**Rcor3 – REST corepressor 3 in Mus musculus**

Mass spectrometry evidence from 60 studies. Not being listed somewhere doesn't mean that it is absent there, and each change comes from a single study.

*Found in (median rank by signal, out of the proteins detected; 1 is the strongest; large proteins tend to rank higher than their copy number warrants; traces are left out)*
* visceral adipose tissue | no. 1300 of 8700 (1 study)
* subcutaneous adipose tissue | no. 1400 of 8700 (1 study)
* MIN6 cells | no. 1800 of 8300 (1 study)
* Neuro-2a cells | no. 2200 of 6900 (3 studies, 1800 to 2800)
* primary neurons | no. 2500 of 9200 (1 study)
* colon | no. 2700 of 7500 (1 study)
* forebrain excitatory neurons | no. 2400 of 4700 (1 study)
* microglia | no. 2800 of 6300 (3 studies, 2000 to 3100)
* astrocytes | no. 2800 of 6200 (1 study)
* pancreatic epithelial cells | no. 2700 of 5400 (1 study)
* retina | no. 2800 of 5900 (6 studies, 2500 to 3300)
* round spermatids | no. 3300 of 7000 (1 study)
* neural retina | no. 3000 of 5300 (1 study)
* forebrain | no. 3600 of 7600 (1 study)
* ovary | no. 3400 of 6900 (2 studies, 3300 to 3600)
* testis | no. 3800 of 8400 (3 studies, 1900 to 4300)
* cortical neurons | no. 3700 of 7300 (2 studies, 3500 to 3900)
* mast cells | no. 3600 of 6600 (1 study)
* E0771 cells | no. 3400 of 6000 (1 study)
* mini-oocytes | no. 3500 of 6000 (1 study)
* dorsal root ganglion | no. 4500 of 8800 (2 studies, 3700 to 5200)
* spermatocytes | no. 4100 of 7000 (1 study)
* lung | no. 4800 of 9400 (2 studies, 3300 to 6300)
* neuroblastoma tumor | no. 4500 of 8200 (2 studies, 4200 to 4800)
* spinal cord macrophages | no. 4600 of 8400 (1 study)
* fibroblasts | no. 4600 of 7900 (1 study)
* hippocampus | no. 5000 of 8400 (1 study)
* thoracic aorta | no. 4900 of 7900 (1 study)
* cerebellum | no. 4600 of 6900 (1 study)
* NSC-34 cells | no. 4400 of 6300 (1 study)
* liver | no. 4500 of 6500 (1 study)
* glomeruli | no. 5600 of 9700 (1 study)
* kidney glomerulus | no. 5500 of 8800 (1 study)
* brain | no. 5900 of 9700 (2 studies, 4900 to 6900)

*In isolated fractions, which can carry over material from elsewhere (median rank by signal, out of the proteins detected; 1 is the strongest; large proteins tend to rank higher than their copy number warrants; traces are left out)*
* kidney, nuclear extract | no. 1600 of 7200 (1 study)
* C2C12 cells, nucleus | no. 1600 of 5800 (1 study)
* lung, nuclear extract | no. 2100 of 7400 (1 study)

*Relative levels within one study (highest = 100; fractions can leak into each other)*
* fractions of neural stem cells: nucleus 100, whole 31, cytosol 20

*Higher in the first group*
* B cells purified from lymph nodes of adult C57BL/6 mice; anti-CD40 (40 h) vs naive: 3.5-fold (n=3)
* pancreas of mice; cerulein-induced acute pancreatitis vs sham: 1.5-fold (n=6)
* sorted male germ cells from mouse testis; early pachytene vs zygotene spermatocytes: quantified only in Early pachytene (n=3)

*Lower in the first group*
* CD19+ B cells sorted from lymph nodes of adult C57BL/6 mice; LPS and IL-4 (24 h) vs naive: quantified only in naive (n=3)
* membrane fraction of bone marrow cells from INR leukemic mice co-cultured with bone marrow endothelial cells; Compound 27 Elovl1 inhibitor (7 days) vs vehicle: 2.1-fold (n=3)
* primary CD4+ T cells from mice transduced with an empty vector; CD3/CD28 activation for 24 h vs non-stimulated, empty vector: 1.5-fold (n=4)
* quiescent primary lung fibroblasts from mice, grown to confluence in culture; 450 mOsm/l medium vs 350 mOsm/l control, both at 37 °C: 1.5-fold (n=2)
* sorted male germ cells from mouse testis; zygotene vs leptotene spermatocytes: quantified only in Leptotene (n=3)

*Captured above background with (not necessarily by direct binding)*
* immunoprecipitates from brain hemispheres of newborn (P0) mice; anti-MYT1L pull-down vs IgG control, in wild-type mice: 6400-fold (n=3)
* immunoprecipitates from brain hemispheres of newborn (P0) mice; anti-MYT1L pull-down vs IgG control, in heterozygous Myt1l mutant mice: 940-fold (n=3)
* immunoprecipitates from brain hemispheres of newborn (P0) mice; anti-MYT1L pull-down vs IgG control, in homozygous Myt1l mutant mice: 4200-fold (n=3)
* BioID streptavidin pull-downs from cultured mouse cortical neurons; MECP2 BioID pull-down vs luciferase BioID control: 2.3-fold (n=3)
* anti-FLAG pull-downs from mouse embryonic fibroblasts; HDAC1-FLAG pull-down vs control pull-down: quantified only in HDAC1-FLAG (n=4)
* streptavidin pull-downs from mouse embryonic stem cells stably expressing BirA* fusion proteins; BirA*-LSD1 pull-down vs BirA*-NLS, before retinoic acid: quantified only in LSD1 0 h (n=4)
* streptavidin pull-downs from mouse embryonic stem cells stably expressing BirA* fusion proteins; BirA*-LSD1 pull-down vs BirA*-NLS, retinoic acid for 66 h: quantified only in LSD1 66 h (n=4)

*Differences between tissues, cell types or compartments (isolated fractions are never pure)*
* Mus musculus nuclear extract; kidney vs liver, ZT4: 1.7-fold higher (n=3)
* Mus musculus nuclear extract; lung vs liver, ZT10: 2.4-fold higher (n=3)
* mouse neural stem cells; nucleus vs whole cell input: 3.3-fold higher (n=4)
* mouse neural stem cells; nucleus vs cytosol: 5.1-fold higher (n=4)

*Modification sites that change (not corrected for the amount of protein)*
* S212 phosphorylation (Q6PGA0): quiescent primary lung fibroblasts from mice, grown to confluence in culture; 32 °C vs 37 °C, both in 350 mOsm/l medium: 2-fold higher (n=2)